Homo sapiens TBCE, Tubulin-specific chaperone E [Q15813] (entries 1 to 235 of 706)

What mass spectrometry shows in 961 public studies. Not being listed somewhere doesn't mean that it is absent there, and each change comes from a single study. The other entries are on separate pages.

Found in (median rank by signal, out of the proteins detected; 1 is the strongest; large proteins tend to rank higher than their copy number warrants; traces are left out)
- gingival fibroblasts (Homo sapiens with Human alphaherpesvirus 1)	no. 400 of 5200 (1 study)
- OV81.2 cells	no. 520 of 7200 (1 study)
- THP-1 macrophages (Homo sapiens with Vaccinia virus)	no. 540 of 7200 (1 study)
- blood neutrophils	no. 450 of 4500 (3 studies, 280 to 3200)
- OCI-Ly1 cells	no. 680 of 7900 (1 study)
- cultured breast cell line	no. 680 of 6900 (1 study)
- iPSC-derived neuronal cells	no. 720 of 7600 (1 study)
- GSC456 glioblastoma stem cells	no. 700 of 7000 (1 study)
- SK-HEP-1 cells	no. 570 of 3600 (1 study)
- osteosarcoma cells	no. 830 of 7100 (1 study)
- MDA-MB-231-LM2 cells	no. 770 of 5600 (1 study)
- SCaBER cells	no. 780 of 5400 (1 study)
- embryoid bodies	no. 900 of 7200 (1 study)
- prostate tumor orthograft (Homo sapiens with Mus musculus)	no. 580 of 3000 (1 study)
- A549-hACE2 cells	no. 890 of 6700 (1 study)
- JJN-3 cells	no. 1000 of 8400 (1 study)
- A549-hACE2 cells (Homo sapiens with Severe acute respiratory syndrome coronavirus 2)	no. 900 of 6700 (1 study)
- fibroblasts (Homo sapiens with human cytomegalovirus)	no. 910 of 6600 (1 study)
- UPMD2 cells	no. 640 of 3200 (1 study)
- SKM-1 cells	no. 890 of 6000 (1 study)
- pancreatic cancer cell lines	no. 680 of 3500 (1 study)
- Mast97 cells	no. 1100 of 8700 (1 study)
- NALM-6 cells	no. 1000 of 8100 (1 study)
- KCNR cells	no. 1100 of 8700 (1 study)
- neuroblastoma cells	no. 720 of 3800 (1 study)
- osteoblasts	no. 990 of 7100 (1 study)
- MAST109 cells	no. 1100 of 8700 (1 study)
- stem cell-derived cerebral organoids	no. 890 of 5600 (1 study)
- NB1 cells	no. 1100 of 8300 (2 studies, 770 to 1500)
- kidney tubular epithelial cells	no. 1200 of 9200 (1 study)
- UT-7 cells	no. 940 of 5900 (1 study)
- LNCaP AI cells	no. 1000 of 6700 (1 study)
- HaCaT cells (Homo sapiens with Human alphaherpesvirus 1)	no. 950 of 5800 (1 study)
- bone marrow mesenchymal stem cells	no. 940 of 5500 (2 studies, 830 to 1000)
- D283 Med cells	no. 1200 of 9600 (1 study)
- giant cell tumor of bone cells	no. 1100 of 7000 (1 study)
- HFFF-TERT fibroblasts (Homo sapiens with human cytomegalovirus)	no. 980 of 5800 (1 study)
- germinal vesicle oocytes	no. 1000 of 6000 (1 study)
- WM239A cells	no. 1100 of 7200 (1 study)
- SKOV3-IP1 cells	no. 1100 of 6300 (1 study)
- A549-ACE2 cells	no. 1000 of 5700 (3 studies, 870 to 1400)
- NT2-D1 cells	no. 960 of 4800 (1 study)
- A549-ACE2 cells (Homo sapiens with Severe acute respiratory syndrome coronavirus 2)	no. 1000 of 5700 (3 studies, 800 to 1400)
- LM2 cells	no. 1200 of 7400 (1 study)
- MEL202 R625G-DEG cells	no. 1200 of 7900 (1 study)
- trophectoderm-like cells	no. 1300 of 8600 (1 study)
- OCI-AML2 cells	no. 1000 of 5200 (2 studies, 910 to 1100)
- 2-cell embryo	no. 1100 of 6100 (1 study)
- 1321N1 cells	no. 1500 of 11000 (1 study)
- RC-K8 cells	no. 1300 of 7800 (1 study)
- SET-2 cells	no. 1100 of 5900 (1 study)
- HEK293 Flp-In cells	no. 1300 of 8400 (1 study)
- AsPC-1 cells	no. 1100 of 5300 (2 studies, 950 to 1200)
- iPSC-derived myoblasts	no. 1100 of 5700 (1 study)
- Panc 10.05 cells	no. 1100 of 5500 (1 study)
- HFFF-TERT fibroblasts	no. 1300 of 6900 (2 studies, 1200 to 1300)
- HEK293T cells	no. 1100 of 5100 (48 studies, middle half 840 to 1300)
- dermal microvascular endothelial cells	no. 1200 of 6500 (1 study)
- T-REx-293 cells	no. 1300 of 7100 (2 studies, 940 to 1600)
- SIG-M5 cells	no. 1200 of 5800 (1 study)
- renal proximal tubular epithelial cells (Homo sapiens with BK polyomavirus)	no. 1400 of 7500 (1 study)
- mammary epithelial and breast cancer cell lines	no. 1000 of 4300 (1 study)
- NT2 cells	no. 1200 of 6100 (2 studies, 1000 to 1400)
- LS1034 cells	no. 1400 of 7900 (1 study)
- BT-549 cells	no. 1300 of 7000 (3 studies, 1300 to 2100)
- A549 cells (Homo sapiens with Influenza B virus)	no. 1200 of 5300 (1 study)
- OVCAR-3 cells	no. 1500 of 8700 (2 studies, 1400 to 1600)
- HFFF-TERT fibroblasts (Homo sapiens with Vaccinia virus)	no. 1300 of 6900 (2 studies)
- cancer cell lines	no. 1300 of 6900 (2 studies, 1300 to 1400)
- mesangial cells	no. 1300 of 6800 (1 study)
- JHOC-5 cells	no. 1300 of 6900 (2 studies, 1100 to 1600)
- HEK293T cells (Homo sapiens with Severe acute respiratory syndrome coronavirus 2)	no. 1200 of 5200 (1 study)
- KG-1 cells	no. 1300 of 6000 (1 study)
- SK-MEL-2 cells	no. 1500 of 8000 (1 study)
- TT cells	no. 1500 of 8100 (1 study)
- iPSC-derived astrocytes (Homo sapiens with JC polyomavirus)	no. 1400 of 7600 (1 study)
- SK-N-BE(2) cells	no. 1300 of 6600 (2 studies, 1300 to 1400)
- Flp-In 293 cells	no. 1500 of 7700 (1 study)
- renal proximal tubular epithelial cells	no. 1500 of 7500 (1 study)
- RPMI-8226 cells	no. 1300 of 6200 (2 studies, 970 to 1700)
- embryonic stem cells	no. 1400 of 7200 (5 studies, 1400 to 2100)
- A375 cells	no. 1300 of 5900 (14 studies, middle half 1100 to 1800)
- PEO1 cells	no. 1300 of 6300 (1 study)
- SK-N-BE(2) cells (Homo sapiens with Human alphaherpesvirus 3)	no. 1300 of 5600 (1 study)
- T-ALL cells	no. 1200 of 4800 (2 studies, 550 to 1800)
- LP-1 cells	no. 1500 of 8100 (1 study)
- A549 cells (Homo sapiens with Human adenovirus C serotype 5)	no. 1300 of 5600 (1 study)
- ovarian clear cell carcinoma cells	no. 1300 of 6100 (1 study)
- naive pluripotent stem cells	no. 1100 of 4300 (1 study)
- AML cells	no. 1300 of 5700 (3 studies, 980 to 3000)
- BT-474 cells	no. 1300 of 5800 (4 studies, 620 to 2000)
- bone marrow plasma cells	no. 1200 of 4900 (2 studies, 940 to 1500)
- HEK293 cells	no. 1400 of 5900 (48 studies, middle half 1000 to 1800)
- A549 cells	no. 1400 of 6300 (26 studies, middle half 1000 to 1800)
- pancreatic cancer cells	no. 1500 of 7000 (2 studies, 1300 to 1700)
- iPS cells	no. 1100 of 3800 (4 studies, 840 to 1900)
- TIG-3 cells	no. 1400 of 6700 (1 study)
- MM6 cells	no. 1400 of 5900 (1 study)
- HFFF-TERT fibroblasts (Homo sapiens with Human betaherpesvirus 5)	no. 1500 of 7000 (2 studies)
- RMG-1 cells	no. 900 of 2500 (1 study)
- OCI-AML5 cells	no. 1400 of 5900 (1 study)
- A549 cells (Homo sapiens with Severe acute respiratory syndrome coronavirus 2)	no. 1200 of 4100 (4 studies, 850 to 1400)
- THP-1 cells (Homo sapiens with Semliki Forest virus)	no. 1300 of 4900 (1 study)
- THP-1 macrophages	no. 1300 of 4800 (8 studies, middle half 1000 to 1700)
- TEX cells	no. 1500 of 6800 (1 study)
- NCI-H660 cells	no. 1800 of 9500 (1 study)
- U937 cells	no. 1300 of 5400 (6 studies, 1100 to 2100)
- induced pluripotent stem cells	no. 1600 of 7300 (17 studies, middle half 1300 to 2300)
- lentoid bodies	no. 1700 of 8700 (1 study)
- SH-SY5Y cells	no. 1600 of 7300 (14 studies, middle half 1100 to 2100)
- fibroblasts (Homo sapiens with Murine respirovirus)	no. 1600 of 7300 (1 study)
- cortical organoids	no. 1300 of 4900 (4 studies, 1000 to 1600)
- cervical squamous cell carcinoma cells	no. 1500 of 6300 (1 study)
- AC16 cells (Homo sapiens with Severe acute respiratory syndrome coronavirus 2)	no. 1200 of 4400 (1 study)
- HUVEC-CS cells	no. 1400 of 5900 (1 study)
- K562 cells	no. 1500 of 6100 (21 studies, middle half 990 to 1700)
- H9 embryonic stem cells	no. 1300 of 4600 (1 study)
- testis	no. 1400 of 5700 (1 study)
- A549-ACE2 cells (Homo sapiens with Severe acute respiratory syndrome-related coronavirus)	no. 1400 of 5700 (1 study)
- 293T cells	no. 1400 of 5400 (2 studies, 990 to 1800)
- Jurkat cells	no. 1500 of 5900 (16 studies, middle half 1200 to 1700)
- Huh7 cells (Homo sapiens with MERS coronavirus)	no. 1600 of 6900 (1 study)
- Expi293F cells	no. 1100 of 3400 (1 study)
- PSN1 cells	no. 1800 of 8900 (1 study)
- HL-60 cells	no. 1400 of 5700 (3 studies, 1100 to 1800)
- mesenchymal stem cells	no. 1600 of 6900 (2 studies, 1300 to 1800)
- ME-1 cells	no. 1500 of 5800 (1 study)
- KG-1a cells	no. 1500 of 6000 (1 study)
- SK-MEL-28 cells	no. 2000 of 11000 (1 study)
- cultured cancer cells	no. 1800 of 8300 (1 study)
- Mono-Mac-6 cells	no. 1500 of 6000 (1 study)
- epithelial cells	no. 1100 of 2900 (1 study)
- 293T cells (Homo sapiens with Severe acute respiratory syndrome coronavirus 2)	no. 1700 of 7600 (1 study)
- HPAC cells	no. 1600 of 6100 (1 study)
- urothelial cells (Homo sapiens with BK polyomavirus)	no. 1700 of 7500 (1 study)
- HCCLM3 cells	no. 1500 of 5800 (1 study)
- oocytes	no. 870 of 1900 (1 study)
- OPM-2 cells	no. 1800 of 8100 (1 study)
- A549 cells (Homo sapiens with Influenza A virus)	no. 1700 of 7100 (4 studies, 1100 to 2200)
- OCI-AML3 cells	no. 1300 of 4300 (3 studies, 1200 to 1500)
- iPSC-derived neural cells	no. 1900 of 8300 (1 study)
- SK-N-SH cells (Homo sapiens with Severe acute respiratory syndrome coronavirus 2)	no. 1400 of 4600 (1 study)
- OV231 cells	no. 1700 of 7200 (1 study)
- RS4;11 cells	no. 1600 of 5800 (1 study)
- KM12L4a cells	no. 1500 of 5600 (1 study)
- glioblastoma cells	no. 1700 of 6800 (4 studies, 1300 to 3700)
- urothelial cells	no. 1800 of 7500 (1 study)
- SW1990 cells	no. 1700 of 7000 (1 study)
- PLB-985 cells	no. 1600 of 5900 (1 study)
- HEL92.1.7 cells	no. 1600 of 5800 (1 study)
- intestinal epithelial cell monolayers	no. 1500 of 5500 (1 study)
- foreskin fibroblasts	no. 1500 of 5100 (2 studies, 1100 to 1900)
- MelJuSo cells	no. 1500 of 5000 (2 studies, 1400 to 1500)
- T47D cells	no. 1400 of 4300 (8 studies, middle half 1100 to 1600)
- K029A cells	no. 1700 of 6600 (1 study)
- EOL-1 cells	no. 1600 of 5900 (1 study)
- SK-MEL-147 cells	no. 1900 of 8000 (1 study)
- pluripotent stem cell-derived neurons	no. 1300 of 4100 (1 study)
- DAOY cells	no. 1600 of 5900 (2 studies, 1400 to 1800)
- CHME3 cells	no. 1300 of 3800 (1 study)
- mammary xenograft tumor (Homo sapiens with Mus musculus)	no. 1900 of 8100 (1 study)
- RT-112 cells	no. 1100 of 2600 (1 study)
- MCF10A cells	no. 1700 of 6300 (7 studies, 630 to 2300)
- U2OS cells	no. 1500 of 5200 (18 studies, middle half 1300 to 2100)
- pancreatic stellate cells	no. 1400 of 4200 (1 study)
- MCF7 and T47D cells	no. 1800 of 7400 (1 study)
- sensorimotor cortex	no. 1200 of 3200 (1 study)
- COR-L24 cells	no. 2000 of 8500 (1 study)
- synovial fibroblasts	no. 1700 of 6000 (1 study)
- A375R cells	no. 1600 of 5600 (1 study)
- prefrontal cortex	no. 2000 of 8500 (1 study)
- THP-1 cells	no. 1500 of 5000 (16 studies, middle half 1200 to 2000)
- MOLM-13 cells	no. 1700 of 5800 (3 studies, 1000 to 2000)
- 92-1 cells	no. 1200 of 2900 (1 study)
- Panc-1 cells	no. 1700 of 5900 (7 studies, 420 to 2100)
- kidney tubulointerstitium	no. 1800 of 6800 (1 study)
- VCaP cells	no. 1700 of 6300 (2 studies, 1300 to 2200)
- bone marrow mesenchymal stromal cells	no. 1700 of 5800 (1 study)
- A2780 cells	no. 1700 of 6100 (4 studies, 1100 to 1800)
- 1BR3-hTERT cells	no. 1900 of 7400 (1 study)
- colorectal cancer organoids	no. 1700 of 6300 (2 studies, 1100 to 2400)
- HFFF2 cells (Homo sapiens with Human betaherpesvirus 5)	no. 1800 of 6800 (1 study)
- pleura	no. 1600 of 5500 (1 study)
- A-498 cells	no. 1600 of 5300 (2 studies)
- Kasumi-1 cells	no. 1500 of 4500 (3 studies, 1100 to 2200)
- Flp-In T-REx 293 cells	no. 2000 of 8300 (1 study)
- LM3 cells	no. 1600 of 5300 (1 study)
- hTERT RPE-1 cells	no. 1900 of 7100 (3 studies, 1000 to 2000)
- trophoblast stem cells	no. 1600 of 5200 (2 studies, 980 to 2300)
- induced neurons	no. 1900 of 6700 (4 studies, 910 to 2400)
- Ewing sarcoma cells	no. 1900 of 7300 (1 study)
- BLM cells	no. 2000 of 7700 (1 study)
- Ewing sarcoma xenograft tumors (Homo sapiens with Mus musculus)	no. 1700 of 5600 (1 study)
- Huh7 xenograft tumor (Homo sapiens with Mus musculus)	no. 1500 of 4400 (1 study)
- T24 cells	no. 2000 of 7700 (2 studies, 1500 to 2600)
- SK-BR-3 cells	no. 1700 of 5600 (3 studies, 1300 to 3500)
- cerebral organoids	no. 1800 of 6500 (6 studies, 1100 to 3400)
- Huh7 cells (Homo sapiens with SARS coronavirus)	no. 1800 of 6500 (1 study)
- low-grade serous ovarian cancer cells	no. 1300 of 3400 (1 study)
- NCI-H2030 cells	no. 1900 of 6500 (2 studies, 1500 to 2200)
- PNT1A cells	no. 1700 of 5300 (1 study)
- Huh1 cells	no. 1800 of 5900 (2 studies, 1400 to 2200)
- BeWo b30 cells	no. 1500 of 4000 (1 study)
- OVCAR-8 cells	no. 1900 of 6300 (2 studies, 1100 to 2700)
- GP2d cells	no. 1800 of 6200 (1 study)
- UPMM2 cells	no. 1300 of 3000 (1 study)
- OECM-1 cells	no. 1900 of 6700 (1 study)
- RCC4 cells	no. 1900 of 6300 (1 study)
- JeKo-1 cells	no. 1800 of 5500 (1 study)
- SNU-423 cells	no. 1900 of 6600 (1 study)
- reticulocytes	no. 810 of 1200 (1 study)
- blastocyst	no. 1800 of 5800 (1 study)
- HaCaT cells	no. 1800 of 5800 (5 studies, 1000 to 2400)
- NCI-H1568 cells	no. 2000 of 7200 (1 study)
- ML-2 cells	no. 1800 of 5800 (1 study)
- SW480 cells	no. 2100 of 7400 (6 studies, 1700 to 6300)
- SUM159PT cells	no. 1800 of 5600 (5 studies, 920 to 2700)
- GAMG cells	no. 2000 of 7000 (2 studies, 1500 to 2500)
- H1792 cells	no. 1300 of 2900 (1 study)
- Ishikawa cells	no. 2000 of 6800 (1 study)
- A1847 cells	no. 1600 of 4400 (1 study)
- 2102Ep cells	no. 1400 of 3200 (1 study)
- Ramos cells	no. 1800 of 5500 (4 studies, 1500 to 2000)
- LPS141 cells	no. 2200 of 8200 (1 study)
- brain organoids (Homo sapiens with Oropouche virus)	no. 1800 of 5200 (1 study)
- SD-1 cells	no. 1900 of 5700 (1 study)
- H460 cells	no. 2000 of 6500 (1 study)
- melanoma	no. 2100 of 7400 (2 studies, 1300 to 3000)
- bone marrow reticulocytes	no. 1000 of 1700 (1 study)
- middle temporal gyrus	no. 1400 of 3200 (1 study)
- SaOS-2 cells	no. 2100 of 7000 (1 study)
- iPSC-derived cardiac cells	no. 2100 of 6800 (1 study)
- Tig120 fibroblasts	no. 1500 of 3500 (1 study)
- organotypic epidermis	no. 2100 of 6700 (1 study)
- AC16 cells	no. 2000 of 6500 (2 studies, 1900 to 2200)